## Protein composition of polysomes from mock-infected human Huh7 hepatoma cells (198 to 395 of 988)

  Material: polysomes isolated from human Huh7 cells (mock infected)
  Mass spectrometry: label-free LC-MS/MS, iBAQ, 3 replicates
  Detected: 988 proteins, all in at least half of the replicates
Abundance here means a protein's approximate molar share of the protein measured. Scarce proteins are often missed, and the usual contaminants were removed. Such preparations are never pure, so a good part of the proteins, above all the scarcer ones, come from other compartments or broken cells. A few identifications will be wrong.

| symbol | accession | description | amount (ppm) | seen in |
| --- | --- | --- | --- | --- |
| AIMP2 | Q13155 | Aminoacyl tRNA synthase complex-interacting multifunctional protein 2 | 170 | 3/3 |
| CKAP4 | Q07065 | Cytoskeleton-associated protein 4 | 170 | 3/3 |
| SRSF2 | Q01130 | Serine/arginine-rich splicing factor 2 | 170 | 3/3 |
| ERLIN2 | O94905 | Erlin-2 | 160 | 3/3 |
| EPRS1 | P07814 | Bifunctional glutamate/proline--tRNA ligase | 160 | 3/3 |
| COPE | O14579 | Coatomer subunit epsilon | 160 | 3/3 |
| PEG10 | Q86TG7 | Retrotransposon-derived protein PEG10 | 160 | 3/3 |
| EEF1D | P29692 | Elongation factor 1-delta | 160 | 3/3 |
| DDX18 | Q9NVP1 | ATP-dependent RNA helicase DDX18 | 150 | 3/3 |
| ZC3HAV1 | Q7Z2W4 | Zinc finger CCCH-type antiviral protein 1 | 150 | 3/3 |
| AIMP1 | Q12904 | Aminoacyl tRNA synthase complex-interacting multifunctional protein 1 | 150 | 3/3 |
| RBM14 | Q96PK6 | RNA-binding protein 14 | 150 | 3/3 |
| SRSF5 | Q13243 | Serine/arginine-rich splicing factor 5 | 140 | 3/3 |
| MYL6 | P60660 | Myosin light polypeptide 6 | 140 | 3/3 |
| VDAC2 | P45880 | Non-selective voltage-gated ion channel VDAC2 | 140 | 3/3 |
| SLC25A5 | P05141 | ADP/ATP translocase 2 | 140 | 3/3 |
| SERPINH1 | P50454 | Serpin H1 | 140 | 3/3 |
| CCDC86 | Q9H6F5 | Coiled-coil domain-containing protein 86 | 140 | 3/3 |
| MOV10 | Q9HCE1 | Helicase MOV-10 | 140 | 3/3 |
| EEF1G | P26641 | Elongation factor 1-gamma | 140 | 3/3 |
| C11orf98 | E9PRG8 | Uncharacterized protein C11orf98 | 140 | 3/3 |
| PARP1 | P09874 | Poly [ADP-ribose] polymerase 1 | 130 | 3/3 |
| PCBP1 | Q15365 | Poly(rC)-binding protein 1 | 130 | 3/3 |
| NIP7 | Q9Y221 | 60S ribosome subunit biogenesis protein NIP7 homolog | 130 | 3/3 |
| ALDOA | P04075 | Fructose-bisphosphate aldolase A | 120 | 3/3 |
| SRSF7 | Q16629 | Serine/arginine-rich splicing factor 7 | 120 | 3/3 |
| RBM34 | P42696 | RNA-binding protein 34 | 120 | 3/3 |
| FBL | P22087 | rRNA 2'-O-methyltransferase fibrillarin | 120 | 3/3 |
| DDOST | P39656 | Dolichyl-diphosphooligosaccharide--protein glycosyltransferase 48 kDa subunit | 120 | 3/3 |
| HNRNPH1 | P31943 | Heterogeneous nuclear ribonucleoprotein H | 120 | 3/3 |
| RRP1/MARS1 | P56182 | Ribosomal RNA processing protein 1 homolog A | 110 | 3/3 |
| G3BP2 | Q9UN86 | Ras GTPase-activating protein-binding protein 2 | 110 | 3/3 |
| RRP1B | Q14684 | Ribosomal RNA processing protein 1 homolog B | 110 | 3/3 |
| GRWD1 | Q9BQ67 | Glutamate-rich WD repeat-containing protein 1 | 110 | 3/3 |
| ABCD3 | P28288 | ATP-binding cassette sub-family D member 3 | 110 | 3/3 |
| EEF1E1 | O43324 | Eukaryotic translation elongation factor 1 epsilon-1 | 110 | 3/3 |
| SRSF6 | Q13247 | Serine/arginine-rich splicing factor 6 | 110 | 3/3 |
| SNRPG/SNRPGP15 | P62308 | Small nuclear ribonucleoprotein G | 110 | 3/3 |
| SLC25A11 | Q02978 | Mitochondrial 2-oxoglutarate/malate carrier protein | 110 | 3/3 |
| HNRNPA2B1 | P22626 | Heterogeneous nuclear ribonucleoproteins A2/B1 | 100 | 3/3 |
| KTN1 | Q86UP2 | Kinectin | 100 | 3/3 |
| EDF1 | O60869 | Endothelial differentiation-related factor 1 | 100 | 3/3 |
| ATP2A2 | P16615 | Sarcoplasmic/endoplasmic reticulum calcium ATPase 2 | 100 | 3/3 |
| RBM4/RBM4B | Q9BWF3 | RNA-binding protein 4 | 100 | 3/3 |
| SQSTM1 | Q13501 | Sequestosome-1 | 100 | 3/3 |
| H1-10 | Q92522 | Histone H1.10 | 100 | 3/3 |
| EIF4A1 | P60842 | Eukaryotic initiation factor 4A-I | 96 | 3/3 |
| RRS1 | Q15050 | Ribosome biogenesis regulatory protein homolog | 95 | 3/3 |
| GPATCH4 | Q5T3I0 | G patch domain-containing protein 4 | 94 | 3/3 |
| VIL1 | P09327 | Villin-1 | 94 | 3/3 |
| EIF3D | O15371 | Eukaryotic translation initiation factor 3 subunit D | 93 | 3/3 |
| TUBB6 | Q9BUF5 | Tubulin beta-6 chain | 91 | 3/3 |
| FADS2 | O95864 | Acyl-CoA 6-desaturase | 91 | 3/3 |
| EIF2S3/EIF2S3B | P41091 | Eukaryotic translation initiation factor 2 subunit 3 | 91 | 3/3 |
| CD3D | P04234 | T-cell surface glycoprotein CD3 delta chain | 90 | 3/3 |
| HNRNPUL1 | Q9BUJ2 | Heterogeneous nuclear ribonucleoprotein U-like protein 1 | 89 | 3/3 |
| TFF3/KHDRBS1 | Q07654 | Trefoil factor 3 | 89 | 3/3 |
| NOP58 | Q9Y2X3 | Nucleolar protein 58 | 89 | 3/3 |
| KPNA2 | P52292 | Importin subunit alpha-1 | 88 | 3/3 |
| HNRNPK | P61978 | Heterogeneous nuclear ribonucleoprotein K | 87 | 3/3 |
| STOM | P27105 | Stomatin | 87 | 3/3 |
| DKC1 | O60832 | H/ACA ribonucleoprotein complex subunit DKC1 | 87 | 3/3 |
| TMPO | P42167 | Lamina-associated polypeptide 2, isoforms beta/gamma | 87 | 3/3 |
| CLCN1 | P35523 | Chloride channel protein 1 | 86 | 3/3 |
| HNRNPA3 | P51991 | Heterogeneous nuclear ribonucleoprotein A3 | 86 | 3/3 |
| DDX39B | Q13838 | Spliceosome RNA helicase DDX39B | 86 | 3/3 |
| GARS1 | P41250 | Glycine--tRNA ligase | 85 | 3/3 |
| GNL3 | Q9BVP2 | Guanine nucleotide-binding protein-like 3 | 85 | 3/3 |
| USP10 | Q14694 | Ubiquitin carboxyl-terminal hydrolase 10 | 85 | 3/3 |
| LARP4 | Q71RC2 | La-related protein 4 | 84 | 3/3 |
| YBX3 | P16989 | Y-box-binding protein 3 | 84 | 3/3 |
| ATP5MF | P56134 | ATP synthase F(0) complex subunit f, mitochondrial | 84 | 3/3 |
| RBM39 | Q14498 | RNA-binding protein 39 | 84 | 3/3 |
| DDX54 | Q8TDD1 | ATP-dependent RNA helicase DDX54 | 83 | 3/3 |
| QARS1 | P47897 | Glutamine--tRNA ligase | 83 | 3/3 |
| SLC39A7 | Q92504 | Zinc transporter SLC39A7 | 83 | 3/3 |
| APEX1 | P27695 | DNA repair nuclease/redox regulator APEX1 | 82 | 3/3 |
| EWSR1 | Q01844 | RNA-binding protein EWS | 82 | 3/3 |
| ZCCHC3 | Q9NUD5 | Zinc finger CCHC domain-containing protein 3 | 80 | 3/3 |
| SNU13 | P55769 | NHP2-like protein 1 | 80 | 3/3 |
| MYBBP1A | Q9BQG0 | Myb-binding protein 1A | 79 | 3/3 |
| ESD | P10768 | S-formylglutathione hydrolase | 79 | 3/3 |
| NES | P48681 | Nestin | 79 | 3/3 |
| SNRPF | P62306 | Small nuclear ribonucleoprotein F | 79 | 3/3 |
| RNPS1 | Q15287 | RNA-binding protein with serine-rich domain 1 | 78 | 3/3 |
| EIF3B | P55884 | Eukaryotic translation initiation factor 3 subunit B | 78 | 3/3 |
| STBD1 | O95210 | Starch-binding domain-containing protein 1 | 78 | 3/3 |
| SSRP1 | Q08945 | FACT complex subunit SSRP1 | 77 | 3/3 |
| RAB1B | Q9H0U4 | Ras-related protein Rab-1B | 77 | 3/3 |
| TOP2B | Q02880 | DNA topoisomerase 2-beta | 77 | 3/3 |
| GABRA1/DARS1 | P14867 | Gamma-aminobutyric acid receptor subunit alpha-1 | 76 | 3/3 |
| NMNAT1 | Q9HAN9 | Nicotinamide/nicotinic acid mononucleotide adenylyltransferase 1 | 75 | 3/3 |
| CYB5B | O43169 | Cytochrome b5 type B | 75 | 3/3 |
| FN1 | P02751 | Fibronectin | 74 | 3/3 |
| CDC5L | Q99459 | Cell division cycle 5-like protein | 73 | 3/3 |
| HSPA1B/HSPA1A | P0DMV9 | Heat shock 70 kDa protein 1B | 73 | 3/3 |
| A1CF | Q9NQ94 | APOBEC1 complementation factor | 73 | 3/3 |
| ATAD3B | Q5T9A4 | ATPase family AAA domain-containing protein 3B | 73 | 3/3 |
| EXOSC6 | Q5RKV6 | Exosome complex component MTR3 | 72 | 3/3 |
| PCBP2 | Q15366 | Poly(rC)-binding protein 2 | 72 | 3/3 |
| SRSF1 | Q07955 | Serine/arginine-rich splicing factor 1 | 70 | 3/3 |
| NOP16 | Q9Y3C1 | Nucleolar protein 16 | 68 | 3/3 |
| EIF5A/EIF5AL1 | P63241 | Eukaryotic translation initiation factor 5A-1 | 67 | 3/3 |
| ITGA6/SFPQ | P23229 | Integrin alpha-6 | 66 | 3/3 |
| PWP1 | Q13610 | Periodic tryptophan protein 1 homolog | 66 | 3/3 |
| DHX30 | Q7L2E3 | ATP-dependent RNA helicase DHX30 | 66 | 3/3 |
| H2BC21/H2BC3/H2BC17/… | Q16778 | Histone H2B type 2-E | 65 | 3/3 |
| CSNK2B | P67870 | Casein kinase II subunit beta | 65 | 3/3 |
| PPP1CA | P62136 | Serine/threonine-protein phosphatase PP1-alpha catalytic subunit | 65 | 3/3 |
| TRA2B | P62995 | Transformer-2 protein homolog beta | 65 | 3/3 |
| MAPK14 | Q16539 | Mitogen-activated protein kinase 14 | 65 | 3/3 |
| EIF3G | O75821 | Eukaryotic translation initiation factor 3 subunit G | 64 | 3/3 |
| RBM28 | Q9NW13 | RNA-binding protein 28 | 64 | 3/3 |
| NOL6 | Q9H6R4 | Nucleolar protein 6 | 63 | 3/3 |
| RBBP4 | Q09028 | Histone-binding protein RBBP4 | 63 | 3/3 |
| SLC25A13 | Q9UJS0 | Electrogenic aspartate/glutamate antiporter SLC25A13, mitochondrial | 62 | 3/3 |
| ACTB | G5E9R0 | Actin beta | 62 | 3/3 |
| SURF4 | O15260 | Surfeit locus protein 4 | 62 | 3/3 |
| GAR1 | Q9NY12 | H/ACA ribonucleoprotein complex subunit 1 | 62 | 3/3 |
| BLVRA | P53004 | Biliverdin reductase A | 61 | 3/3 |
| EXOSC3 | Q9NQT5 | Exosome complex component RRP40 | 61 | 3/3 |
| USP39 | Q53GS9 | Ubiquitin carboxyl-terminal hydrolase 39 | 61 | 3/3 |
| FUS | P35637 | RNA-binding protein FUS | 61 | 3/3 |
| BTF3 | P20290 | Transcription factor BTF3 | 60 | 3/3 |
| PRKRA | O75569 | Interferon-inducible double-stranded RNA-dependent protein kinase activator A | 60 | 3/3 |
| SSR4 | P51571 | Translocon-associated protein subunit delta | 60 | 3/3 |
| RPS27L | Q71UM5 | Ribosomal protein eS27-like | 59 | 3/3 |
| MAGOH/MAGOHB | P61326 | Protein mago nashi homolog | 59 | 3/3 |
| PPAN | Q9NQ55 | Suppressor of SWI4 1 homolog | 58 | 3/3 |
| BLM/RARS1 | P54132 | RecQ-like DNA helicase BLM | 58 | 3/3 |
| CENPV | Q7Z7K6 | Centromere protein V | 58 | 3/3 |
| CCT3 | P49368 | T-complex protein 1 subunit gamma | 58 | 3/3 |
| EIF3I | Q13347 | Eukaryotic translation initiation factor 3 subunit I | 55 | 3/3 |
| PNN | Q9H307 | Pinin | 55 | 3/3 |
| POLR1G | O15446 | DNA-directed RNA polymerase I subunit RPA34 | 55 | 3/3 |
| NAT10 | Q9H0A0 | RNA cytidine acetyltransferase | 55 | 3/3 |
| B4DLN1 | B4DLN1 | Mitochondrial dicarboxylate carrier | 55 | 3/3 |
| KRT19 | P08727 | Keratin, type I cytoskeletal 19 | 55 | 3/3 |
| EIF3F | O00303 | Eukaryotic translation initiation factor 3 subunit F | 54 | 3/3 |
| ERLIN1 | O75477 | Erlin-1 | 54 | 3/3 |
| IGF2BP2 | Q9Y6M1 | Insulin-like growth factor 2 mRNA-binding protein 2 | 54 | 3/3 |
| GPI | P06744 | Glucose-6-phosphate isomerase | 54 | 2/3 |
| EXOSC8 | Q96B26 | Exosome complex component RRP43 | 54 | 3/3 |
| NOP10 | Q9NPE3 | H/ACA ribonucleoprotein complex subunit 3 | 54 | 2/3 |
| SLC39A14 | Q15043 | Metal cation symporter ZIP14 | 54 | 3/3 |
| SEC61A1 | P61619 | Protein transport protein Sec61 subunit alpha isoform 1 | 53 | 3/3 |
| LUC7L2/FMC1 | Q9Y383 | Putative RNA-binding protein Luc7-like 2 | 53 | 3/3 |
| DDX17 | Q92841 | Probable ATP-dependent RNA helicase DDX17 | 52 | 3/3 |
| FTSJ3 | Q8IY81 | pre-rRNA 2'-O-ribose RNA methyltransferase FTSJ3 | 52 | 3/3 |
| THOC6 | Q86W42 | THO complex subunit 6 | 52 | 3/3 |
| EIF3M | Q7L2H7 | Eukaryotic translation initiation factor 3 subunit M | 52 | 3/3 |
| CANX | P27824 | Calnexin | 51 | 3/3 |
| SNRNP200 | O75643 | U5 small nuclear ribonucleoprotein 200 kDa helicase | 51 | 3/3 |
| TMEM109 | Q9BVC6 | Voltage-gated monoatomic cation channel TMEM109 | 51 | 3/3 |
| MCM2 | P49736 | DNA replication licensing factor MCM2 | 51 | 3/3 |
| FXR2 | P51116 | RNA-binding protein FXR2 | 50 | 3/3 |
| CTCF | P49711 | Transcriptional repressor CTCF | 50 | 3/3 |
| EIF3A | Q14152 | Eukaryotic translation initiation factor 3 subunit A | 50 | 3/3 |
| EIF3E | P60228 | Eukaryotic translation initiation factor 3 subunit E | 49 | 3/3 |
| PPIB | P23284 | Peptidyl-prolyl cis-trans isomerase B | 48 | 3/3 |
| MRTO4 | Q9UKD2 | mRNA turnover protein 4 homolog | 48 | 3/3 |
| DHCR24 | Q15392 | Delta(24)-sterol reductase | 48 | 3/3 |
| EEF1B2 | P24534 | Elongation factor 1-beta | 47 | 3/3 |
| TECR | Q9NZ01 | Very-long-chain enoyl-CoA reductase | 47 | 3/3 |
| DDX23 | Q9BUQ8 | Probable ATP-dependent RNA helicase DDX23 | 47 | 3/3 |
| SSB | P05455 | Lupus La protein | 47 | 3/3 |
| ACSL3 | O95573 | Fatty acid CoA ligase Acsl3 | 46 | 3/3 |
| HSPB1 | P04792 | Heat shock protein beta-1 | 46 | 3/3 |
| REEP6/PGAM5 | Q96HR9 | Receptor expression-enhancing protein 6 | 46 | 3/3 |
| SUPT16H | Q9Y5B9 | FACT complex subunit SPT16 | 46 | 3/3 |
| EFTUD2 | Q15029 | 116 kDa U5 small nuclear ribonucleoprotein component | 46 | 3/3 |
| GEMIN2 | O14893 | Gem-associated protein 2 | 45 | 3/3 |
| LBR | Q14739 | Delta(14)-sterol reductase LBR | 45 | 3/3 |
| MSMO1 | Q15800 | Methylsterol monooxygenase 1 | 45 | 3/3 |
| FKBP11 | Q9NYL4 | Peptidyl-prolyl cis-trans isomerase FKBP11 | 44 | 3/3 |
| PRPF8 | Q6P2Q9 | Pre-mRNA-processing-splicing factor 8 | 44 | 3/3 |
| PTBP1 | P26599 | Polypyrimidine tract-binding protein 1 | 44 | 3/3 |
| HSP90AA1 | P07900 | Heat shock protein HSP 90-alpha | 44 | 3/3 |
| RAB7A | P51149 | Ras-related protein Rab-7a | 44 | 3/3 |
| HSP90AB1 | P08238 | Heat shock protein HSP 90-beta | 44 | 3/3 |
| DDX3X/DDX3Y | O00571 | ATP-dependent RNA helicase DDX3X | 43 | 3/3 |
| EEF2 | P13639 | Elongation factor 2 | 43 | 3/3 |
| RAB6A/RAB6B | P20340 | Ras-related protein Rab-6A | 43 | 3/3 |
| HNRNPDL | O14979 | Heterogeneous nuclear ribonucleoprotein D-like | 43 | 3/3 |
| XRN2 | Q9H0D6 | 5'-3' exoribonuclease 2 | 42 | 3/3 |
| ALDH1A1 | P00352 | Aldehyde dehydrogenase 1A1 | 42 | 3/3 |
| CRYAB | P02511 | Alpha-crystallin B chain | 42 | 3/3 |
| RPF2 | Q9H7B2 | Ribosome production factor 2 homolog | 42 | 3/3 |
| U2AF2 | P26368 | Splicing factor U2AF 65 kDa subunit | 42 | 3/3 |
| EIF3C/EIF3CL | Q99613 | Eukaryotic translation initiation factor 3 subunit C | 42 | 3/3 |
| TRMT61A | Q96FX7 | tRNA (adenine(58)-N(1))-methyltransferase catalytic subunit TRMT61A | 42 | 3/3 |
| TCOF1 | Q13428 | Treacle protein | 41 | 3/3 |
| MYO1C | O00159 | Unconventional myosin-Ic | 41 | 3/3 |
| DHX15 | O43143 | ATP-dependent RNA helicase DHX15 | 41 | 3/3 |
| NAP1L1 | P55209 | Nucleosome assembly protein 1-like 1 | 41 | 3/3 |
| PUF60 | Q9UHX1 | Poly(U)-binding-splicing factor PUF60 | 40 | 3/3 |
| EIF4A3 | P38919 | Eukaryotic initiation factor 4A-III | 40 | 3/3 |
| P4HA1 | P13674 | Prolyl 4-hydroxylase subunit alpha-1 | 40 | 3/3 |